Title: TGGT1_225730 putative membrane protein in Toxoplasma gondii [A0A125YLN4]

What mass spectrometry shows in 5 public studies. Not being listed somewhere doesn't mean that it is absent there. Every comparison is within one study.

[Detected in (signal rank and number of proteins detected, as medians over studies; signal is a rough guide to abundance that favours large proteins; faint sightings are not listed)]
- tachyzoites  #830 of 4400 (3 studies, 820 to 1600)
- cultured cells  #850 of 2600 (1 study)

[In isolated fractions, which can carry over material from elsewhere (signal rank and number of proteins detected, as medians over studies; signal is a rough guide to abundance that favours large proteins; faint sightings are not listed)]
- tachyzoites, cytoskeleton  #180 of 980 (1 study)